**Proteome of mock-inoculated rice (Oryza sativa) shoots (rows 1–361 of 4334)**

Total protein was extracted from rice shoots that had been mock-inoculated. They are the uninfected baseline for a study of how rice responds to Rhizoctonia solani, the fungus that causes sheath blight, and of the extracellular vesicles that rice shoots release.

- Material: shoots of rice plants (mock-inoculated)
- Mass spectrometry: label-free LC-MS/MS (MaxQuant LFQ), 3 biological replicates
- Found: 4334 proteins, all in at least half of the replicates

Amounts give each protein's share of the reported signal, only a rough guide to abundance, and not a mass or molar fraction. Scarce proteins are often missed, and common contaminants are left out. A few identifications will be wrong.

rank,symbol,protein_id,protein_name,abundance (ppm)
1,rbcL,P0C512,Ribulose bisphosphate carboxylase large chain,36000
2,SUS1,P31924,Sucrose synthase 1,27000
3,Os12g0624000,Q2QLY4,5-methyltetrahydropteroyltriglutamate--homocysteine methyltransferase 2,13000
4,Os11g0455500,A0A0P0Y1Y5,Adenosylhomocysteinase,10000
5,Os01g0501800,Q943W1,33 kDa subunit of oxygen evolving system of photosystem II,9800
6,LOC_Os11g47760,Q53NM9,"Heat shock cognate 70 kDa protein, putative, expressed",9000
7,Os02g0519900,Q6H4L2,Elongation factor 2,8700
8,GAPC1,Q0J8A4,"Glyceraldehyde-3-phosphate dehydrogenase 1, cytosolic",8600
9,REFA1,O64937,Elongation factor 1-alpha,8000
10,TubA,Q75GI3,Tubulin alpha chain,7700
11,TUBB5,P46265,Tubulin beta-5 chain,7600
12,FRK2,Q0J8G4,Fructokinase-2,7600
13,LOC_Os03g02780,Q7XUC9,Histone H4,7200
14,atpB,P12085,"ATP synthase subunit beta, chloroplastic",7100
15,FBA1,P17784,"Fructose-bisphosphate aldolase 1, cytoplasmic",7000
16,atpA,P0C2Z6,"ATP synthase subunit alpha, chloroplastic",6300
17,GF14C,Q6ZKC0,14-3-3-like protein GF14-C,6000
18,Os10g0478200,Q7XDC8,"Malate dehydrogenase, cytoplasmic",6000
19,Os07g0141400,Q8GTK4,23 kDa subunit of oxygen evolving system of photosystem II,5700
20,RCABP89,Q10HD0,"Chlorophyll a-b binding protein, chloroplastic",5700
21,ENO1,Q42971,Enolase,5700
22,Os07g0500300,Q69RN2,Os07g0500300 protein,5600
23,HSP81-3,Q07078,Heat shock protein 81-3,5600
24,Os04g0656100,Q7XPY2,Plasma membrane ATPase,5500
25,GAPC2,Q7FAH2,"Glyceraldehyde-3-phosphate dehydrogenase 2, cytosolic",5400
26,psbB,P0C364,Photosystem II CP47 reaction center protein,4900
27,UAM1,Q8H8T0,UDP-arabinopyranose mutase 1,4700
28,Os06g0701100,P35683,Eukaryotic initiation factor 4A-1,4400
29,CATA,Q0E4K1,Catalase isozyme A,4200
30,H2B.11/H2B.2/H2B.9/…,Q943L2,Histone H2B.11,4200
31,Act,Q67G20,Actin,4200
32,RBCS/RBCS1,Q0INY7,"Ribulose bisphosphate carboxylase small subunit, chloroplastic 1",4100
33,APX1,Q10N21,"L-ascorbate peroxidase 1, cytosolic",4100
34,SUS2,P30298,Sucrose synthase 2,4000
35,ALDP,Q40677,"Fructose-bisphosphate aldolase, chloroplastic",4000
36,Os11g0104900/Os12g0104800,Q2RBN7,Clathrin heavy chain 1,4000
37,Os07g0544800,Q0D5P8,"Oxygen-evolving enhancer protein 3, chloroplastic",3900
38,UGP,Q93X08,UTP--glucose-1-phosphate uridylyltransferase,3900
39,TPI,P48494,"Triosephosphate isomerase, cytosolic",3800
40,PDIL1-1,Q53LQ0,Protein disulfide isomerase-like 1-1,3800
41,CAM2,Q6F332,Calmodulin-2,3800
42,psbC,P0C367,Photosystem II CP43 reaction center protein,3700
43,CAB1R,P12330,"Chlorophyll a-b binding protein 1, chloroplastic",3700
44,GER5,Q6ZBZ2,Germin-like protein 8-14,3600
45,Os06g0114000,Q9LWT6,Os06g0114000 protein,3600
46,UXS-3,Q8W3J0,UDP-glucuronate decarboxylase,3500
47,COMT,Q6ZD89,Flavone 3'-O-methyltransferase 1,3500
48,UGD3,Q9AUV6,UDP-glucose 6-dehydrogenase 3,3500
49,R40C1,Q10M12,Ricin B-like lectin R40C1,3400
50,psbD,P0C437,Photosystem II D2 protein,3400
51,Os06g0133800,Q0DEU8,transketolase,3100
52,Os02g0625500,A0A0P0VLT9,Adenosine kinase,3100
53,PORA,Q7XKF3,"Protochlorophyllide reductase A, chloroplastic",3100
54,Os01g0233000,Q0JPA6,Salt stress root protein RS1,3100
55,Os08g0191100,Q6YZX6,"Putative aconitate hydratase, cytoplasmic",3100
56,Os08g0560900,Q84PB4,"Photosystem I reaction center subunit II, chloroplastic",3000
57,Os05g0574400,Q6F361,Malate dehydrogenase,3000
58,Os02g0718900,P31691,"ADP,ATP carrier protein, mitochondrial",3000
59,G6PGH1,Q9LI00,"6-phosphogluconate dehydrogenase, decarboxylating 1",2900
60,LOC_Os03g53800,Q10CU9,"Glycosyl hydrolase family 3 N terminal domain containing protein, expressed",2900
61,GF14F,Q06967,14-3-3-like protein GF14-F,2800
62,Os02g0121300,Q6ZH98,Peptidyl-prolyl cis-trans isomerase,2800
63,V-ATPase B,Q93W07,Vacuolar proton pump subunit B,2700
64,FBA3,Q5N725,"Fructose-bisphosphate aldolase 3, cytoplasmic",2600
65,GLYI-11,Q948T6,Lactoylglutathione lyase,2600
66,Os04g0459500,Q7X8A1,Glyceraldehyde-3-phosphate dehydrogenase,2600
67,BIP1,Q6Z7B0,Heat shock 70 kDa protein BIP1,2500
68,Os01g0654500,Q7F280,Isocitrate dehydrogenase [NADP],2500
69,Os07g0694000,Q6Z3Y9,Phosphoinositide phospholipase C,2400
70,PAL,P14717,Phenylalanine ammonia-lyase,2400
71,CAB2R,P12331,"Chlorophyll a-b binding protein 2, chloroplastic",2400
72,Os01g0866200,Q2RAD9,Histone H3.2,2400
73,prx65,Q6AVZ8,Peroxidase,2300
74,LOC_Os03g04220,Q8H8D6,glutathione transferase,2300
75,LOC_Os03g04240,Q8H8D8,glutathione transferase,2300
76,LOC_Os03g50480,Q9AUQ4,"phosphoglucomutase (alpha-D-glucose-1,6-bisphosphate-dependent)",2300
77,LOC_Os11g13890,Q53N83,"Chlorophyll a-b binding protein, chloroplastic",2300
78,Os05g0429400,Q5TKJ2,Os05g0429400 protein,2300
79,Os05g0496200,A0A0P0WP33,Phosphoglycerate kinase,2200
80,LOC_Os12g17910,Q2QU06,60 kDa chaperonin alpha subunit,2200
81,BAS1,Q6ER94,"2-Cys peroxiredoxin BAS1, chloroplastic",2200
82,Os02g0595700,Q6ZI53,Elongation factor Tu,2200
83,LOC_Os03g05730,Q10RP0,"Cell division cycle protein 48, putative, expressed",2200
84,RACK1A,P49027,Small ribosomal subunit protein RACK1z,2100
85,Os01g0978100,Q5JNB0,Cysteine synthase,2100
86,Os02g0285300,Q6K4S7,Os02g0285300 protein,2100
87,Os01g0926300,Q5JK10,Os01g0926300 protein,2100
88,Os11g0455800,A0A0P0Y248,Serine hydroxymethyltransferase,2000
89,RCABP69,Q6Z411,"Chlorophyll a-b binding protein, chloroplastic",2000
90,LOC_Os12g43600,Q2QLR2,"Glycine-rich RNA-binding protein GRP1A, putative, expressed",2000
91,RPS19A,P40978,Small ribosomal subunit protein eS19,2000
92,SAM2,P93438,S-adenosylmethionine synthase 2,2000
93,Os01g0502700/Os05g0461400,Q94E96,Probable histone H2A.5,1900
94,Os02g0797500,Q6KAJ2,Aspartate aminotransferase,1800
95,Os04g0402100,Q7XV86,Calnexin,1800
96,Os07g0662500,P29545,Elongation factor 1-beta,1800
97,HEMC,Q6H6D2,"Porphobilinogen deaminase, chloroplastic",1800
98,dip3,Q5WMX0,DIP3,1800
99,psaB,P0C358,Photosystem I P700 chlorophyll a apoprotein A2,1800
100,Os01g0817700,Q5QMK7,"phosphoglycerate mutase (2,3-diphosphoglycerate-independent)",1800
101,RCA,P93431,"Ribulose bisphosphate carboxylase/oxygenase activase, chloroplastic",1800
102,Os01g0962700,Q5JMS4,Peroxidase,1800
103,LOC_Os03g11410,Q10Q21,mitochondrial processing peptidase,1700
104,TCTP,P35681,Translationally-controlled tumor protein homolog,1700
105,ACLB-1,Q93VT8,ATP-citrate synthase beta chain protein 1,1700
106,LOC_Os03g38000,Q75G91,"30S ribosomal protein S3, chloroplastic",1700
107,Os03g0815200,Q75HE6,Probable methylenetetrahydrofolate reductase (NADH),1700
108,ARF/Os01g0813400,P51823,ADP-ribosylation factor 2,1700
109,PLD1,Q43007,Phospholipase D alpha 1,1700
110,Os07g0180900,Q6ZLB8,Os07g0180900 protein,1700
111,PIP1-2,Q7XSQ9,Probable aquaporin PIP1-2,1600
112,Os05g0103200,Q75M32,Peptidyl-prolyl cis-trans isomerase,1600
113,Os12g0623900,Q2QLY5,5-methyltetrahydropteroyltriglutamate--homocysteine methyltransferase 1,1600
114,SODCC1,Q0DRV6,Superoxide dismutase [Cu-Zn] 1,1600
115,LOC_Os03g59310,Q84M35,"40S ribosomal protein S2, putative, expressed",1600
116,DHAR1,Q65XA0,"Probable glutathione S-transferase DHAR1, cytosolic",1600
117,Os10g0462900,Q8H903,60 kDa chaperonin,1600
118,R40G2,Q6Z4N6,Ricin B-like lectin R40G2,1600
119,Os07g0562700,Q6ZF30,"Chlorophyll a-b binding protein, chloroplastic",1600
120,MDAR3,Q652L6,"Monodehydroascorbate reductase 3, cytosolic",1600
121,LOC_Os03g05980,Q2R1J8,"30S ribosomal protein S4, chloroplastic",1600
122,GLN1-1,P14656,Glutamine synthetase cytosolic isozyme 1-1,1600
123,LOC_Os03g04410,Q10S34,Aconitate hydratase,1500
124,60SP0,P41095,Large ribosomal subunit protein uL10,1500
125,ADF4,Q84TB3,Actin-depolymerizing factor 4,1500
126,Os06g0716700,Q5Z9N8,Endoplasmin homolog,1500
127,AP25,Q6F4N5,Aspartyl protease 25,1500
128,PIP2-6,Q7XLR1,Probable aquaporin PIP2-6,1500
129,LOC_Os03g58050,Q8H590,"40S ribosomal protein S18, putative, expressed",1500
130,PRXIIC,Q9FR35,Peroxiredoxin-2C,1400
131,ACC2,B9FK36,Acetyl-CoA carboxylase 2,1400
132,Os04g0533300,Q7XMK5,Os04g0533300 protein,1400
133,Os11g0148500,Q2RAK2,"Pyruvate kinase 1, cytosolic",1400
134,PETE,Q0DFC9,"Plastocyanin, chloroplastic",1400
135,RAN2,Q7GD79,GTP-binding nuclear protein Ran-2,1400
136,GLU,Q69RJ0,"Ferredoxin-dependent glutamate synthase, chloroplastic",1400
137,Os05g0382600,B7E4J4,Os05g0382600 protein,1400
138,BGLU7,Q75I93,Beta-glucosidase 7,1400
139,Os02g0753300,Q6ZGP5,Os02g0753300 protein,1400
140,OJ1528D07.7,Q9SNK3,Glyceraldehyde-3-phosphate dehydrogenase,1300
141,RPS16A,Q0IQF7,Small ribosomal subunit protein uS9,1300
142,Os01g0358400,Q5ZBX1,40S ribosomal protein S4,1300
143,Os01g0839900,Q943L0,Os01g0839900 protein,1300
144,Os02g0523500,Q6H547,Ribonuclease,1300
145,psbA,P0C434,Photosystem II protein D1,1300
146,Os05g0303000,Q0DJB9,Os05g0303000 protein,1300
147,Os02g0768600,Q6ZGJ8,inorganic diphosphatase,1300
148,APX2,Q9FE01,"L-ascorbate peroxidase 2, cytosolic",1300
149,LOC_Os12g38000,Q2QNF3,60S ribosomal protein L2,1300
150,TIP2-2,Q5Z6F0,Probable aquaporin TIP2-2,1300
151,GLN2,P14655,"Glutamine synthetase, chloroplastic",1300
152,LOC_Os03g52690,Q84R32,"CBS domain containing protein, expressed",1300
153,VLN2,Q10L71,Villin-2,1300
154,Os02g0621700,Q6K9N6,"Succinate--CoA ligase [ADP-forming] subunit beta, mitochondrial",1300
155,VDAC2,Q6L5I5,Mitochondrial outer membrane protein porin 2,1200
156,TUBB4,P45960,Tubulin beta-4 chain,1200
157,Os02g0699600,Q6Z8E0,Os02g0699600 protein,1200
158,GSTF2,O82451,Probable glutathione S-transferase GSTF2,1200
159,Os01g0326000,Q654S1,Peroxidase,1200
160,RPS27AB,P51431,Ubiquitin-ribosomal protein eS31y fusion protein,1200
161,LOC_Os03g53860,Q10CU4,"Glycosyl hydrolase family 3 N terminal domain containing protein, expressed",1200
162,Os04g0234600,B9F813,"Sedoheptulose-1,7-bisphosphatase, chloroplastic",1200
163,Os02g0774300,A0A0P0VQ65,Os02g0774300 protein,1200
164,PIP2-1,Q8H5N9,Probable aquaporin PIP2-1,1200
165,RPL5B,Q8L4L4,Large ribosomal subunit protein uL18y,1200
166,LOC_Os03g55150,Q9AUW3,Eukaryotic translation initiation factor 5A,1200
167,GST,Q7XCK0,glutathione transferase,1200
168,Os07g0188800,Q6Z4E4,methylmalonate-semialdehyde dehydrogenase (CoA acylating),1200
169,LOC_Os11g32260,Q2R3E0,Alpha-mannosidase,1200
170,petC,Q69S39,"Cytochrome b6-f complex iron-sulfur subunit, chloroplastic",1200
171,Os07g0658600,Q8GSB5,Os07g0658600 protein,1200
172,Os05g0190500,Q60DT7,Os05g0190500 protein,1100
173,Os02g0169300,Q6H6C7,Phosphoglycerate kinase,1100
174,GLO1,Q10CE4,Glycolate oxidase 1,1100
175,NDKR,Q07661,Nucleoside diphosphate kinase 1,1100
176,Os01g0180800,Q9AQZ5,70 kDa heat shock protein,1100
177,Os08g0366000,Q8H4V1,phosphoenolpyruvate carboxylase,1100
178,SODCP,P93407,"Superoxide dismutase [Cu-Zn], chloroplastic",1100
179,Os01g0531500,A2ZTZ7,Os01g0531500 protein,1100
180,P0660F12.19,Q94CR1,"Beta 1,3-glucanase",1100
181,Os04g0457000,Q7XV11,"Chlorophyll a-b binding protein, chloroplastic",1100
182,a3,Q8L6I1,Plasma membrane ATPase,1100
183,Os05g0116000,Q65XA1,Os05g0116000 protein,1100
184,Os12g0189300,Q0IPL3,Os12g0189300 protein,1100
185,LOC_Os11g02400,Q2RBD1,Non-specific lipid-transfer protein,1100
186,Os06g0571400,Q5Z627,Elongation factor 1-gamma 3,1100
187,VDAC5,Q84P97,Mitochondrial outer membrane protein porin 5,1100
188,Os08g0525600,Q7F1F2,peptidylprolyl isomerase,1100
189,LOC_Os03g08440,Q10QU9,Small ribosomal subunit protein uS2,1100
190,Os07g0513000,Q84NW1,F-ATPase gamma subunit,1100
191,Os03g0711400,Q9AUR8,Coatomer subunit alpha-1,1100
192,Os05g0573700,Q65XK0,"Ketol-acid reductoisomerase, chloroplastic",1100
193,Os04g0640700,Q7X6F6,Os04g0640700 protein,1000
194,Os06g0196300,P0C5D5,"Peroxiredoxin Q, chloroplastic",1000
195,Os07g0669100,Q8H3Q7,Xylose isomerase,1000
196,Os06g0644200,Q67WN5,H(+)-exporting diphosphatase,1000
197,CRO1,Q9SLY8,Calreticulin,1000
198,CLPC1,Q7F9I1,"Chaperone protein ClpC1, chloroplastic",1000
199,Os04g0677500,Q7XKB5,Pyruvate kinase,1000
200,TRXM,Q9ZP20,"Thioredoxin M5, chloroplastic",1000
201,prx125,Q7XHB3,Peroxidase,1000
202,RPL10A,B7F845,Large ribosomal subunit protein uL1,1000
203,psaC,P0C361,Photosystem I iron-sulfur center,1000
204,Os01g0784800,Q8LQN2,NAD(P)H dehydrogenase (quinone),1000
205,LFNR2,Q6ZFJ3,"Ferredoxin--NADP reductase, leaf isozyme 2, chloroplastic",1000
206,Aldh2b,Q9FRX7,Aldehyde dehydrogenase ALDH2b,1000
207,ROMT-15,Q9XGP7,Tricin synthase 1,1000
208,FRK1,Q0JGZ6,Fructokinase-1,990
209,Os08g0562700,B7EA73,Puromycin-sensitive aminopeptidase,990
210,Os04g0623800,Q7XPR2,Aminomethyltransferase,980
211,Os01g0723400,A0A0P0V7M3,Malic enzyme,980
212,GF14B,Q7XTE8,14-3-3-like protein GF14-B,980
213,Os02g0244700,Q6EUD7,phosphoenolpyruvate carboxylase,980
214,Os02g0162500,Q6H7T1,"30S ribosomal protein S11, chloroplastic",980
215,Os02g0794700,Q6K669,"Leucine aminopeptidase 2, chloroplastic",960
216,prx11,Q9FYP0,Peroxidase,950
217,LTP2-B,Q2QYL2,Non-specific lipid-transfer protein 2B,950
218,Os04g0386600,Q7XLP7,Os04g0386600 protein,950
219,Os07g0614500,Q40680,Elongation factor 1-delta 1,950
220,Os02g0591700,Q6YY64,60S ribosomal protein L6,950
221,Os06g0196600,Q69YA2,3-oxoacyl-[acyl-carrier-protein] synthase,940
222,psaA,P0C355,Photosystem I P700 chlorophyll a apoprotein A1,940
223,prx16,Q9AS12,Peroxidase,940
224,LOC_Os11g42500,Q2R0I1,Dirigent protein,940
225,PR4,Q941F5,Os11g0592200 protein,940
226,LOC_Os10g27190,Q7XEQ3,"40S ribosomal protein S17-4, putative, expressed",940
227,CHI,Q84T92,Chalcone--flavanone isomerase,930
228,Cht4,O04138,Chitinase 4,920
229,LOC_Os10g41410,Q7XC37,Nucleoside diphosphate kinase,920
230,CGTb,Q5VME5,Glycosyltransferase,920
231,VDAC1,Q6K548,Mitochondrial outer membrane protein porin 1,920
232,Os05g0459900,Q6L510,60S ribosomal protein L36,910
233,ltp2,Q6ZX06,Non-specific lipid-transfer protein,910
234,LOC_Os11g01510,Q2RBM4,E1 ubiquitin-activating enzyme,900
235,Os02g0698000,Q6Z8F4,Phosphoribulokinase,900
236,LOC_Os03g50540,Q8W317,"NADH-ubiquinone oxidoreductase 75 kDa subunit, mitochondrial, putative, expressed",900
237,LOC_Os03g56670,Q8S7H8,Photosystem I reaction center subunit III,900
238,SALT,Q0JMY8,Salt stress-induced protein,900
239,Os01g0659200,Q8SA35,Os01g0659200 protein,890
240,PAA1,Q9LSU3,Proteasome subunit alpha type-6,880
241,Os04g0501000,Q0JBZ7,Os04g0501000 protein,870
242,YCHF1,Q6Z1J6,Obg-like ATPase 1,870
243,Os01g0505400,Q0JMH0,2-hydroxyacyl-CoA lyase,870
244,P0047B08.9,Q94JA2,Malate dehydrogenase,860
245,LOC_Os03g52840,Q10D68,Serine hydroxymethyltransferase,860
246,Os04g0349500,Q0JDZ7,40S ribosomal protein S8,850
247,CSP2,Q84UR8,Cold shock domain protein 2,850
248,RPL11,Q0DK10,Large ribosomal subunit protein uL5,840
249,Os05g0350500,Q5W6H1,ERBB-3 BINDING PROTEIN 1,840
250,Os07g0229900,Q8H2J8,40S ribosomal protein S12,840
251,RPL3,P35684,Large ribosomal subunit protein uL3,840
252,Os04g0688300,Q7XSU8,Peroxidase,830
253,Os04g0390000,A0A0P0W9W2,"2-oxoglutarate dehydrogenase, mitochondrial",820
254,PDC2,Q10MW3,Pyruvate decarboxylase 2,820
255,Os01g0720500,Q8W0E6,"Chlorophyll a-b binding protein, chloroplastic",810
256,Os09g0115400,Q6YYV1,Polyadenylate-binding protein,810
257,SUMO1,P55857,Small ubiquitin-related modifier 1,810
258,Os02g0197600,Q6H748,"Chlorophyll a-b binding protein, chloroplastic",810
259,ASR5,Q53JF7,Abscisic stress-ripening protein 5,800
260,petA,P0C389,Cytochrome f,800
261,PFP-ALPHA,Q6ZFT9,Pyrophosphate--fructose 6-phosphate 1-phosphotransferase subunit alpha,790
262,Os02g0739600,Q6Z5N4,"Pyruvate dehydrogenase E1 component subunit alpha-1, mitochondrial",790
263,Os04g0650800,Q7XMP6,D-3-phosphoglycerate dehydrogenase,790
264,RPL18A,Q943F3,Large ribosomal subunit protein eL20,790
265,Os05g0227600,Q84PC5,Os05g0227600 protein,780
266,prx27,Q6EUS1,Peroxidase,780
267,Os05g0593100,Q6L4R5,V-type proton ATPase subunit C,780
268,Os09g0535000,Q69K00,Os09g0535000 protein,770
269,LOC_Os03g16860,Q10NA9,70 kDa heat shock protein,770
270,LOC_Os12g38140,Q2QND9,Expressed protein,770
271,TUBA1,P28752,Tubulin alpha-1 chain,770
272,PAE1,Q9LSU1,Proteasome subunit alpha type-5,760
273,LOC_Os03g54890,Q75J18,"60S ribosomal protein L13a-2, putative, expressed",760
274,Os02g0760300,Q6K8D4,peptidylprolyl isomerase,750
275,LFNR1,P41344,"Ferredoxin--NADP reductase, leaf isozyme 1, chloroplastic",740
276,Os06g0196900,Q69Y99,"20 kDa chaperonin, chloroplastic",730
277,Os06g0152100,Q5VMJ3,Profilin LP04,730
278,Os07g0112700,Q7F1H3,Os07g0112700 protein,730
279,FTSH2,Q655S1,"ATP-dependent zinc metalloprotease FTSH 2, chloroplastic",720
280,Os05g0556100,Q0DG31,Os05g0556100 protein,720
281,Os02g0720900,Q6Z671,Os02g0720900 protein,700
282,Os05g0399100,Q688M9,Os05g0399100 protein,700
283,XTH8,Q76BW5,Xyloglucan endotransglycosylase/hydrolase protein 8,700
284,Os01g0868900,A0A0P0VAU9,Os01g0868900 protein,700
285,LOC_Os03g17070,Q84PA4,"ATP synthase B chain, chloroplast, putative, expressed",700
286,Os06g0594100,Q69UF2,3-hydroxyisobutyryl-CoA hydrolase,700
287,CATB,Q0D9C4,Catalase isozyme B,690
288,Os06g0118700,Q5VPR6,Os06g0118700 protein,690
289,TUBB1,Q43594,Tubulin beta-1 chain,680
290,Os01g0191500,Q5SNJ4,Os01g0191500 protein,680
291,AT9,Q9LGQ6,Acyl transferase 9,680
292,Os02g0328300,Q6Z6B5,Os02g0328300 protein,680
293,bip108,Q762A6,"60S ribosomal protein L22-2, putative, expressed",680
294,MFP,Q8W1L6,Peroxisomal fatty acid beta-oxidation multifunctional protein,680
295,Os08g0530200,Q6ZIA1,Os08g0530200 protein,670
296,LOC_Os11g42550,Q2R0H3,Dirigent protein,670
297,Os07g0577700,Q6ZL94,"Succinate--CoA ligase [ADP-forming] subunit alpha, mitochondrial",670
298,Os07g0208000,Q84ZP1,Small ribosomal subunit protein uS8c,670
299,Os02g0218200,Q6Z6L4,Aminopeptidase M1-A,670
300,Os06g0103500,Q8H631,Acyl-coenzyme A oxidase,660
301,Os02g0793700,Q6K680,Os02g0793700 protein,660
302,PDIL2-1,Q75M08,Protein disulfide isomerase-like 2-1,660
303,Os05g0456300,B7EYZ0,Os05g0456300 protein,660
304,LOC_Os12g25710,Q2QS11,proline--tRNA ligase,660
305,Os02g0146700,Q6Z2Z3,26S proteasome non-ATPase regulatory subunit 2 homolog,640
306,Os01g0382400,Q8W084,Os01g0382400 protein,640
307,Os04g0435700,Q7XRB6,Os04g0435700 protein,640
308,Os04g0613600,Q7XIK5,Os04g0613600 protein,640
309,GDCSH,A3C6G9,"Glycine cleavage system H protein, mitochondrial",630
310,LOC_Os12g14070,Q2QV45,70 kDa heat shock protein,630
311,Os01g0710000,Q5NAI9,Os01g0710000 protein,630
312,Os04g0485300,Q7X7I6,Glucose-6-phosphate 1-dehydrogenase,630
313,Os02g0588500,Q6YY47,glycerophosphodiester phosphodiesterase,630
314,FTSH1,Q5Z974,"ATP-dependent zinc metalloprotease FTSH 1, chloroplastic",630
315,LOC_Os03g59020,Q75HJ3,CCT-theta,620
316,Os03g0758100,A0A0P0W399,"Alpha-1,4 glucan phosphorylase",620
317,Os09g0249700,Q6K4K9,Os09g0249700 protein,620
318,LOC_Os03g59300,Q84M59,Expressed protein,620
319,LOC_Os10g22520,Q8RU06,"Cellulase containing protein, expressed",610
320,Os04g0465600,Q7XUY5,Os04g0465600 protein,610
321,ACLA-3,Q2QNG7,ATP-citrate synthase alpha chain protein 3,610
322,AIP2/AIP1,Q5JK84,DEAD-box ATP-dependent RNA helicase 15,610
323,Os08g0478200,Q7XXS0,"ATP synthase subunit d, mitochondrial",600
324,GRXC6,P55142,Glutaredoxin-C6,600
325,Os07g0147900,O23877,"Ferredoxin--NADP reductase, embryo isozyme, chloroplastic",600
326,UGD5,Q2QS13,UDP-glucose 6-dehydrogenase 5,600
327,Os02g0767500,O80414,Mitochondrial phosphate transporter,600
328,RPL9,P49210,Large ribosomal subunit protein uL6,600
329,PETs,Q2QP54,"Polyprotein of EF-Ts, chloroplastic",590
330,Os05g0208000,Q60EY9,Os05g0208000 protein,590
331,OSJNBa0049B20.25,Q9XHW8,Germin-like protein,590
332,Os02g0131300,Q6ZG90,ATP synthase,580
333,UAM3,Q6Z4G3,UDP-arabinopyranose mutase 3,580
334,Os04g0515300,Q7X752,Os04g0515300 protein,580
335,HXK6,Q8LQ68,Hexokinase-6,580
336,G6PGH2,Q2R480,"6-phosphogluconate dehydrogenase, decarboxylating 2, chloroplastic",580
337,CARB,B9EXM2,"Carbamoyl phosphate synthase arginine-specific large chain, chloroplastic",580
338,GSA,Q6YZE2,"Glutamate-1-semialdehyde 2,1-aminomutase, chloroplastic",580
339,LTP110-A,Q2QYL3,Non-specific lipid-transfer protein 3,570
340,ZIP1,Q9SDJ2,Magnesium-protoporphyrin IX monomethyl ester [oxidative] cyclase,570
341,Os05g0482700,Q5KQH5,"phosphoglycerate mutase (2,3-diphosphoglycerate-independent)",570
342,Os11g0174000,Q53PC7,Coatomer subunit beta-1,570
343,LOC_Os03g29770,Q852G4,"EF hand family protein, expressed",570
344,ADI1,Q0J8M2,"Ferredoxin-1, chloroplastic",570
345,P0402A09.2,Q93VC6,Small ribosomal subunit protein uS7c,560
346,PBF1,O64464,Proteasome subunit beta type-1,560
347,Os03g0733400,Q6AVI0,Zinc finger BED domain-containing protein RICESLEEPER 2,560
348,Os01g0372700,Q93WM3,asparagine--tRNA ligase,560
349,SG12,Q0DKF0,Large ribosomal subunit protein uL16y,560
350,Os07g0645400,Q8H2T7,"NADH dehydrogenase [ubiquinone] flavoprotein 1, mitochondrial",560
351,PORB,Q8W3D9,"Protochlorophyllide reductase B, chloroplastic",560
352,Os05g0155601,Q9SLX0,Importin subunit alpha-1b,560
353,LOC_Os03g18570,Q10MS5,40S ribosomal protein S7,560
354,OJ1470_H06.117,Q8H4P7,"Photosystem II 10 kDa polypeptide, chloroplastic",550
355,Os01g0760600,P37833,"Aspartate aminotransferase, cytoplasmic",550
356,LOC_Os03g14530,Q10P27,"40S ribosomal protein S20, putative, expressed",550
357,Os08g0562500,Q6YYV8,Os08g0562500 protein,550
358,CAM1-1,Q0JNS6,Calmodulin-1,540
359,Os06g0153800,Q5VMN4,Proteasome subunit beta,540
360,Os03g0655700,A0A0P0W1E6,3-isopropylmalate dehydrogenase,540
361,Os01g0104400,Q9FTY4,Os01g0104400 protein,540

The top of the list is dominated by photosynthesis and central metabolism: the Rubisco large chain, oxygen-evolving complex subunits of photosystem II, and sucrose synthase 1. Methionine synthase and adenosylhomocysteinase of the methyl cycle also rank among the most abundant proteins.